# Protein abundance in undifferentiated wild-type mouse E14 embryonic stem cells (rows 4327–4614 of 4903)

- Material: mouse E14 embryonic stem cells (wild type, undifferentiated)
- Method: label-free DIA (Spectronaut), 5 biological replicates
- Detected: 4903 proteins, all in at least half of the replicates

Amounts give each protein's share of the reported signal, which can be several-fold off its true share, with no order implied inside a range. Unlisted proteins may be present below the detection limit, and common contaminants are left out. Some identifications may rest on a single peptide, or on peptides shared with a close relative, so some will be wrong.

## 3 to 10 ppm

| Gene | Accession | Protein |
| --- | --- | --- |
| Abcb10 | Q9JI39 | ATP-binding cassette sub-family B member 10, mitochondrial |
| Abhd10 | Q6PE15 | Palmitoyl-protein thioesterase ABHD10, mitochondrial |
| Acox1 | Q9R0H0 | Peroxisomal acyl-coenzyme A oxidase 1 |
| Adck1 | Q9D0L4 | AarF domain-containing protein kinase 1 |
| Aff4 | Q9ESC8 | AF4/FMR2 family member 4 |
| Agap3 | Q8VHH5 | Arf-GAP with GTPase, ANK repeat and PH domain-containing protein 3 |
| Agpat5 | Q9D1E8 | 1-acyl-sn-glycerol-3-phosphate acyltransferase epsilon |
| Agrn | A2ASQ1 | Agrin |
| Aktip | Q64362 | AKT-interacting protein |
| Alkbh7 | Q9D6Z0 | Alpha-ketoglutarate-dependent dioxygenase alkB homolog 7, mitochondrial |
| Ambra1 | A2AH22 | Activating molecule in BECN1-regulated autophagy protein 1 |
| Aplf | Q9D842 | Aprataxin and PNK-like factor |
| Aqp3 | Q8R2N1 | Aquaporin-3 |
| Arhgap12 | Q8C0D4 | Rho GTPase-activating protein 12 |
| Arhgap5 | P97393 | Rho GTPase-activating protein 5 |
| Arl15 | Q8BGR6 | ADP-ribosylation factor-like protein 15 |
| Arnt | P53762 | Aryl hydrocarbon receptor nuclear translocator |
| Arsa | P50428 | Arylsulfatase A |
| Atf2 | P16951 | Cyclic AMP-dependent transcription factor ATF-2 |
| Atg16l1 | Q8C0J2 | Autophagy-related protein 16-1 |
| Atg5 | Q99J83 | Autophagy protein 5 |
| Atpaf2 | Q91YY4 | ATP synthase mitochondrial F1 complex assembly factor 2 |
| Atxn3 | Q9CVD2 | Ataxin-3 |
| Bag3 | Q9JLV1 | BAG family molecular chaperone regulator 3 |
| Bcas3 | Q8CCN5 | BCAS3 microtubule associated cell migration factor |
| Bcl7b | Q921K9 | B-cell CLL/lymphoma 7 protein family member B |
| Bst2 | Q8R2Q8 | Bone marrow stromal antigen 2 |
| Camk2g | Q923T9 | Calcium/calmodulin-dependent protein kinase type II subunit gamma |
| Cars2 | Q8BYM8 | Probable cysteine--tRNA ligase, mitochondrial |
| Cbr4 | Q91VT4 | 3-oxoacyl-[acyl-carrier-protein] reductase |
| Ccdc117 | Q6PB51 | Coiled-coil domain-containing protein 117 |
| Ccdc93 | Q7TQK5 | Coiled-coil domain-containing protein 93 |
| Cd63 | P41731 | CD63 antigen |
| Cdc45 | Q9Z1X9 | Cell division control protein 45 homolog |
| Cenpk | Q9ESN5 | Centromere protein K |
| Cir1 | Q9DA19 | Corepressor interacting with RBPJ 1 |
| Clybl | Q8R4N0 | Citramalyl-CoA lyase, mitochondrial |
| Cmtr1 | Q9DBC3 | Cap-specific mRNA (nucleoside-2'-O-)-methyltransferase 1 |
| Cog3 | Q8CI04 | Conserved oligomeric Golgi complex subunit 3 |
| Cog7 | Q3UM29 | Conserved oligomeric Golgi complex subunit 7 |
| Commd8 | Q9CZG3 | COMM domain-containing protein 8 |
| Commd9 | Q8K2Q0 | COMM domain-containing protein 9 |
| Coq7 | P97478 | NADPH-dependent 3-demethoxyubiquinone 3-hydroxylase, mitochondrial |
| Cox15 | Q8BJ03 | Heme A synthase COX15 |
| Cpped1 | Q8BFS6 | Serine/threonine-protein phosphatase CPPED1 |
| Crbn | Q8C7D2 | Protein cereblon |
| Crcp | O35427 | DNA-directed RNA polymerase III subunit RPC9 |
| Creld1 | Q91XD7 | Protein disulfide isomerase Creld1 |
| D2hgdh | Q8CIM3 | D-2-hydroxyglutarate dehydrogenase, mitochondrial |
| Dcxr | Q91X52 | L-xylulose reductase |
| Ddhd2 | Q80Y98 | Triacylglycerol hydrolase DDHD2 |
| Ddx28 | Q9CWT6 | Probable ATP-dependent RNA helicase DDX28 |
| Ddx4 | Q61496 | ATP-dependent RNA helicase DDX4 |
| Depdc7 | Q91WS7 | DEP domain-containing protein 7 |
| Derl2 | Q8BNI4 | Derlin-2 |
| Dicer1 | Q8R418 | Endoribonuclease Dicer |
| Dip2b | Q3UH60 | Disco-interacting protein 2 homolog B |
| Dipk2a | Q3USZ8 | Divergent protein kinase domain 2A |
| Dis3l2 | Q8CI75 | DIS3-like exonuclease 2 |
| Dmac2 | Q9D7K5 | Distal membrane-arm assembly complex protein 2 |
| Dnajb12 | Q9QYI4 | DnaJ homolog subfamily B member 12 |
| Dock1 | Q8BUR4 | Dedicator of cytokinesis protein 1 |
| Dph2 | Q9CR25 | 2-(3-amino-3-carboxypropyl)histidine synthase subunit 2 |
| Dsg2 | O55111 | Desmoglein-2 |
| Dusp3 | Q9D7X3 | Dual specificity protein phosphatase 3 |
| Dym | Q8CHY3 | Dymeclin |
| Eci2 | Q9WUR2 | Enoyl-CoA delta isomerase 2 |
| Edrf1 | Q6GQV7 | Erythroid differentiation-related factor 1 |
| Ep400 | Q8CHI8 | E1A-binding protein p400 |
| Epb41 | P48193 | Protein 4.1 |
| Epb41l1 | Q9Z2H5 | Band 4.1-like protein 1 |
| Epc2 | Q8C0I4 | Enhancer of polycomb homolog 2 |
| Ephx2 | P34914 | Bifunctional epoxide hydrolase 2 |
| Epn2 | Q8CHU3 | Epsin-2 |
| Etfdh | Q921G7 | Electron transfer flavoprotein-ubiquinone oxidoreductase, mitochondrial |
| Exoc5 | Q3TPX4 | Exocyst complex component 5 |
| Exoc7 | O35250 | Exocyst complex component 7 |
| Exog | Q8C163 | Nuclease EXOG, mitochondrial |
| F13a1 | Q8BH61 | Coagulation factor XIII A chain |
| Fads2 | Q9Z0R9 | Acyl-CoA 6-desaturase |
| Fam76a | Q922G2 | Protein FAM76A |
| Fbxo21 | Q8VDH1 | F-box only protein 21 |
| Fbxo3 | Q9DC63 | F-box only protein 3 |
| Fgd1 | P52734 | FYVE, RhoGEF and PH domain-containing protein 1 |
| Fhod1 | Q6P9Q4 | FH1/FH2 domain-containing protein 1 |
| Foxp4 | Q9DBY0 | Forkhead box protein P4 |
| Fstl1 | Q62356 | Follistatin-related protein 1 |
| Fuom | Q8R2K1 | Fucose mutarotase |
| Gaa | P70699 | Lysosomal alpha-glucosidase |
| Gcfc2 | Q8BKT3 | Intron Large complex component GCFC2 |
| Gja1 | P23242 | Gap junction alpha-1 protein |
| Gla | P51569 | Alpha-galactosidase A |
| Glrx2 | Q923X4 | Glutaredoxin-2, mitochondrial |
| Gnaq | P21279 | Guanine nucleotide-binding protein G(q) subunit alpha |
| Golga5 | Q9QYE6 | Golgin subfamily A member 5 |
| Golga7 | Q91W53 | Golgin subfamily A member 7 |
| Golm1 | Q91XA2 | Golgi membrane protein 1 |
| Golph3l | Q8R088 | Golgi phosphoprotein 3-like |
| Gpaa1 | Q9WTK3 | GPI-anchor transamidase component GPAA1 |
| Gprasp1 | Q5U4C1 | G-protein coupled receptor-associated sorting protein 1 |
| Gstm2 | P15626 | Glutathione S-transferase Mu 2 |
| Gtf2h3 | Q8VD76 | General transcription factor IIH subunit 3 |
| Gtpbp10 | Q8K013 | GTP-binding protein 10 |
| H1-6 | Q07133 | Histone H1t |
| Hexa | P29416 | Beta-hexosaminidase subunit alpha |
| Hmg20b | Q9Z104 | SWI/SNF-related matrix-associated actin-dependent regulator of chromatin subfamily E member 1-related |
| Hmga2 | P52927 | High mobility group protein HMGI-C |
| Hook2 | Q7TMK6 | Protein Hook homolog 2 |
| Hsdl1 | Q8BTX9 | Inactive hydroxysteroid dehydrogenase-like protein 1 |
| Htt | P42859 | Huntingtin |
| Ift22 | Q9DAI2 | Intraflagellar transport protein 22 homolog |
| Ikbip | Q9DBZ1 | Inhibitor of nuclear factor kappa-B kinase-interacting protein |
| Ing1 | Q9QXV3 | Inhibitor of growth protein 1 |
| Ing2 | Q9ESK4 | Inhibitor of growth protein 2 |
| Ino80c | Q8BHA0 | INO80 complex subunit C |
| Inppl1 | Q6P549 | Phosphatidylinositol 3,4,5-trisphosphate 5-phosphatase 2 |
| Iqcb1 | Q8BP00 | IQ calmodulin-binding motif-containing protein 1 |
| Itch | Q8C863 | E3 ubiquitin-protein ligase Itchy |
| Itpr3 | P70227 | Inositol 1,4,5-trisphosphate-gated calcium channel ITPR3 |
| Ivns1abp | Q920Q8 | Influenza virus NS1A-binding protein homolog |
| Jund | P15066 | Transcription factor JunD |
| Kank2 | Q8BX02 | KN motif and ankyrin repeat domain-containing protein 2 |
| Kctd5 | Q8VC57 | BTB/POZ domain-containing protein KCTD5 |
| Kdelr2 | Q9CQM2 | ER lumen protein-retaining receptor 2 |
| Klf13 | Q9JJZ6 | Krueppel-like factor 13 |
| Krt18 | P05784 | Keratin, type I cytoskeletal 18 |
| Lgmn | O89017 | Legumain |
| Lrch1 | P62046 | Leucine-rich repeat and calponin homology domain-containing protein 1 |
| Lrp1 | Q91ZX7 | Prolow-density lipoprotein receptor-related protein 1 |
| Lrrfip1 | Q3UZ39 | Leucine-rich repeat flightless-interacting protein 1 |
| Lsr | Q99KG5 | Lipolysis-stimulated lipoprotein receptor |
| Lyplal1 | Q3UFF7 | Lysophospholipase-like protein 1 |
| Map7d1 | A2AJI0 | MAP7 domain-containing protein 1 |
| Mapk7 | Q9WVS8 | Mitogen-activated protein kinase 7 |
| Mb21d2 | Q8C525 | Nucleotidyltransferase MB21D2 |
| Mcee | Q9D1I5 | Methylmalonyl-CoA epimerase, mitochondrial |
| Mcm10 | Q0VBD2 | Protein MCM10 homolog |
| Mcu | Q3UMR5 | Calcium uniporter protein, mitochondrial |
| Med12 | A2AGH6 | Mediator of RNA polymerase II transcription subunit 12 |
| Mgmt | P26187 | Methylated-DNA--protein-cysteine methyltransferase |
| Mier1 | Q5UAK0 | Mesoderm induction early response protein 1 |
| Mis12 | Q9CY25 | Protein MIS12 homolog |
| Mitd1 | Q8VDV8 | MIT domain-containing protein 1 |
| Mocs2 | Q9Z223 | Molybdopterin synthase catalytic subunit |
| Mon2 | Q80TL7 | Protein MON2 homolog |
| Mpv17 | P19258 | Mitochondrial inner membrane protein Mpv17 |
| Mrpl51 | Q9CPY1 | Large ribosomal subunit protein mL51 |
| Mrps18b | Q99N84 | Small ribosomal subunit protein mS40 |
| Msh3 | P13705 | DNA mismatch repair protein Msh3 |
| Msi1 | Q61474 | RNA-binding protein Musashi homolog 1 |
| Msra | Q9D6Y7 | Mitochondrial peptide methionine sulfoxide reductase |
| mt-Co3 | P00416 | Cytochrome c oxidase subunit 3 |
| mt-Nd2 | P03893 | NADH-ubiquinone oxidoreductase chain 2 |
| Mtcl1 | Q3UHU5 | Microtubule cross-linking factor 1 |
| Mtmr14 | Q8VEL2 | Phosphatidylinositol-3,5-bisphosphate 3-phosphatase MTMR14 |
| Mtrf1 | Q8K126 | Peptide chain release factor 1, mitochondrial |
| Mvk | Q9R008 | Mevalonate kinase |
| Myo18a | Q9JMH9 | Unconventional myosin-XVIIIa |
| Ncam1 | P13595 | Neural cell adhesion molecule 1 |
| Ncapd3 | Q6ZQK0 | Condensin-2 complex subunit D3 |
| Ncaph2 | Q8BSP2 | Condensin-2 complex subunit H2 |
| Nedd1 | P33215 | Protein NEDD1 |
| Nek3 | Q9R0A5 | Serine/threonine-protein kinase Nek3 |
| Nes | Q6P5H2 | Nestin |
| Nfx1 | B1AY10 | Transcriptional repressor NF-X1 |
| Nit1 | Q8VDK1 | Deaminated glutathione amidase |
| Noa1 | Q9JJG9 | Nitric oxide-associated protein 1 |
| Nsd2 | Q8BVE8 | Histone-lysine N-methyltransferase NSD2 |
| Nsrp1 | Q5NCR9 | Nuclear speckle splicing regulatory protein 1 |
| Nt5dc1 | Q8C5P5 | 5'-nucleotidase domain-containing protein 1 |
| Nufip1 | Q9QXX8 | FMR1-interacting protein NUFIP1 |
| Osbp | Q3B7Z2 | Oxysterol-binding protein 1 |
| Pacs1 | Q8K212 | Phosphofurin acidic cluster sorting protein 1 |
| Papss1 | Q60967 | Bifunctional 3'-phosphoadenosine 5'-phosphosulfate synthase 1 |
| Pdpk1 | Q9Z2A0 | 3-phosphoinositide-dependent protein kinase 1 |
| Pex5 | O09012 | Peroxisomal targeting signal 1 receptor |
| Phf10 | Q9D8M7 | PHD finger protein 10 |
| Piezo1 | E2JF22 | Piezo-type mechanosensitive ion channel component 1 |
| Pkn2 | Q8BWW9 | Serine/threonine-protein kinase N2 |
| Pla2g15 | Q8VEB4 | Lysosomal phospholipase A and acyltransferase |
| Pltp | P55065 | Phospholipid transfer protein |
| Polr3e | Q9CZT4 | DNA-directed RNA polymerase III subunit RPC5 |
| Polr3h | Q9D2C6 | DNA-directed RNA polymerase III subunit RPC8 |
| Ppfibp1 | Q8C8U0 | Liprin-beta-1 |
| Ppip5k2 | Q6ZQB6 | Inositol hexakisphosphate and diphosphoinositol-pentakisphosphate kinase 2 |
| Ppp1r14a | Q91VC7 | Protein phosphatase 1 regulatory subunit 14A |
| Ppp1r1a | Q9ERT9 | Protein phosphatase 1 regulatory subunit 1A |
| Prkch | P23298 | Protein kinase C eta type |
| Prodh | Q9WU79 | Proline dehydrogenase 1, mitochondrial |
| Psmd10 | Q9Z2X2 | 26S proteasome non-ATPase regulatory subunit 10 |
| Pten | O08586 | Phosphatidylinositol 3,4,5-trisphosphate 3-phosphatase and dual-specificity protein phosphatase PTEN |
| Ptgis | O35074 | Prostacyclin synthase |
| Ptms | Q9D0J8 | Parathymosin |
| Ptov1 | Q91VU8 | Prostate tumor-overexpressed gene 1 protein homolog |
| Ptpn12 | P35831 | Tyrosine-protein phosphatase non-receptor type 12 |
| Q9CYI0 | Q9CYI0 | Protein Njmu-R1 |
| Qrsl1 | Q9CZN8 | Glutamyl-tRNA(Gln) amidotransferase subunit A, mitochondrial |
| Rab3gap1 | Q80UJ7 | Rab3 GTPase-activating protein catalytic subunit |
| Rabep1 | O35551 | Rab GTPase-binding effector protein 1 |
| Rabepk | Q8VCH5 | Rab9 effector protein with kelch motifs |
| Rad18 | Q9QXK2 | E3 ubiquitin-protein ligase RAD18 |
| Rad51c | Q924H5 | DNA repair protein RAD51 homolog 3 |
| Ralbp1 | Q62172 | RalA-binding protein 1 |
| Rangrf | Q9JIB0 | Ran guanine nucleotide release factor |
| Rere | Q80TZ9 | Arginine-glutamic acid dipeptide repeats protein |
| Resf1 | Q5DTW7 | Retroelement silencing factor 1 |
| Rest | Q8VIG1 | RE1-silencing transcription factor |
| Rgn | Q64374 | Regucalcin |
| Rhog | P84096 | Rho-related GTP-binding protein RhoG |
| Riok3 | Q9DBU3 | Serine/threonine-protein kinase RIO3 |
| Rnf10 | Q3UIW5 | E3 ubiquitin-protein ligase RNF10 |
| Rnf214 | Q8BFU3 | RING finger protein 214 |
| Rnf7 | Q9WTZ1 | RING-box protein 2 |
| Rock2 | P70336 | Rho-associated protein kinase 2 |
| Scamp1 | Q8K021 | Secretory carrier-associated membrane protein 1 |
| Scd2 | P13011 | Stearoyl-CoA desaturase 2 |
| Scrn1 | Q9CZC8 | Secernin-1 |
| Septin6 | Q9R1T4 | Septin-6 |
| Septin8 | Q8CHH9 | Septin-8 |
| Setx | A2AKX3 | Probable helicase senataxin |
| Sfswap | Q3USH5 | Splicing factor, suppressor of white-apricot homolog |
| Sgf29 | Q9DA08 | SAGA-associated factor 29 |
| Sh2b1 | Q91ZM2 | SH2B adapter protein 1 |
| Skp2 | Q9Z0Z3 | S-phase kinase-associated protein 2 |
| Slc12a2 | P55012 | Solute carrier family 12 member 2 |
| Slc12a7 | Q9WVL3 | Solute carrier family 12 member 7 |
| Slc25a10 | Q9QZD8 | Mitochondrial dicarboxylate carrier |
| Slc35a1 | Q61420 | CMP-sialic acid transporter |
| Slc39a7 | Q31125 | Zinc transporter SLC39A7 |
| Slc4a7 | Q8BTY2 | Sodium bicarbonate cotransporter 3 |
| Smarcc2 | Q6PDG5 | SWI/SNF complex subunit SMARCC2 |
| Smg6 | P61406 | Telomerase-binding protein EST1A |
| Smg9 | Q9DB90 | Nonsense-mediated mRNA decay factor SMG9 |
| Snapin | Q9Z266 | SNARE-associated protein Snapin |
| Snx30 | Q8CE50 | Sorting nexin-30 |
| Snx9 | Q91VH2 | Sorting nexin-9 |
| Spart | Q8R1X6 | Spartin |
| Spdl1 | Q923A2 | Protein Spindly |
| Spg21 | Q9CQC8 | Maspardin |
| Spg7 | Q3ULF4 | Mitochondrial inner membrane m-AAA protease component paraplegin |
| Spice1 | Q8C804 | Spindle and centriole-associated protein 1 |
| Srgap2 | Q91Z67 | SLIT-ROBO Rho GTPase-activating protein 2 |
| Ssna1 | Q9JJ94 | Microtubule nucleation factor SSNA1 |
| Stx6 | Q9JKK1 | Syntaxin-6 |
| Stxbp3 | Q60770 | Syntaxin-binding protein 3 |
| Syce1 | Q9D495 | Synaptonemal complex central element protein 1 |
| Tars2 | Q3UQ84 | Threonine--tRNA ligase, mitochondrial |
| Tasor2 | Q5DTT3 | Protein TASOR 2 |
| Tax1bp3 | Q9DBG9 | Tax1-binding protein 3 |
| Tbk1 | Q9WUN2 | Serine/threonine-protein kinase TBK1 |
| Tbpl1 | P62340 | TATA box-binding protein-like 1 |
| Tcf15 | Q60756 | Transcription factor 15 |
| Terf2ip | Q91VL8 | Telomeric repeat-binding factor 2-interacting protein 1 |
| Tet2 | Q4JK59 | Methylcytosine dioxygenase TET2 |
| Tlk1 | Q8C0V0 | Serine/threonine-protein kinase tousled-like 1 |
| Tm7sf3 | Q9CRG1 | Transmembrane 7 superfamily member 3 |
| Tmem160 | Q9D938 | Transmembrane protein 160 |
| Tmem205 | Q91XE8 | Transmembrane protein 205 |
| Tmsb4x | P20065 | Thymosin beta-4 |
| Tnrc6b | Q8BKI2 | Trinucleotide repeat-containing gene 6B protein |
| Tonsl | Q6NZL6 | Tonsoku-like protein |
| Topbp1 | Q6ZQF0 | DNA topoisomerase 2-binding protein 1 |
| Trappc12 | Q8K2L8 | Trafficking protein particle complex subunit 12 |
| Trim2 | Q9ESN6 | Tripartite motif-containing protein 2 |
| Trim26 | Q99PN3 | Tripartite motif-containing protein 26 |
| Trim6 | Q8BGE7 | Tripartite motif-containing protein 6 |
| Triobp | Q99KW3 | TRIO and F-actin-binding protein |
| Tspo | P50637 | Translocator protein |
| Tusc3 | Q8BTV1 | Dolichyl-diphosphooligosaccharide--protein glycosyltransferase subunit TUSC3 |
| Txndc15 | Q6P6J9 | Thioredoxin domain-containing protein 15 |
| Ubr2 | Q6WKZ8 | E3 ubiquitin-protein ligase UBR2 |
| Usp11 | Q99K46 | Ubiquitin carboxyl-terminal hydrolase 11 |
| Usp24 | B1AY13 | Ubiquitin carboxyl-terminal hydrolase 24 |
| Usp33 | Q8R5K2 | Ubiquitin carboxyl-terminal hydrolase 33 |
| Usp38 | Q8BW70 | Ubiquitin carboxyl-terminal hydrolase 38 |
| Utp23 | Q9CX11 | rRNA-processing protein UTP23 homolog |
| Vamp8 | O70404 | Vesicle-associated membrane protein 8 |
| Vax2 | Q9WTP9 | Ventral anterior homeobox 2 |
| Vps18 | Q8R307 | Vacuolar protein sorting-associated protein 18 homolog |
| Vps35l | Q8BWQ6 | VPS35 endosomal protein-sorting factor-like |
| Vps41 | Q5KU39 | Vacuolar protein sorting-associated protein 41 homolog |
| Wdr62 | Q3U3T8 | WD repeat-containing protein 62 |
| Yes1 | Q04736 | Tyrosine-protein kinase Yes |
| Yju2 | Q9D6J3 | Splicing factor YJU2 |
| Zic2 | Q62520 | Zinc finger protein ZIC 2 |
| Znf185 | Q62394 | Zinc finger protein 185 |
| Znf609 | Q8BZ47 | Zinc finger protein 609 |
| Znf687 | Q9D2D7 | Zinc finger protein 687 |